# 23S rRNA (uracil(747)-C(5))-methyltransferase RlmC (rlmC) in Escherichia coli [P75817]

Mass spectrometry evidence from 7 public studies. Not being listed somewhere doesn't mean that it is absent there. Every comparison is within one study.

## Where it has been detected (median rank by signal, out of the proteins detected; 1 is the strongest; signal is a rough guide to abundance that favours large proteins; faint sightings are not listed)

- cultured cells | no. 1200 of 2100 (5 studies, 970 to 1400)
- cultured cells (Escherichia coli with Escherichia virus T7) | no. 1800 of 2700 (1 study)

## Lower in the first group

- Escherichia coli K-12 MG1655 cultures | 5x rnpA49 amplification vs rnpA49 parent, both at 30 C | 1.5x (n=2)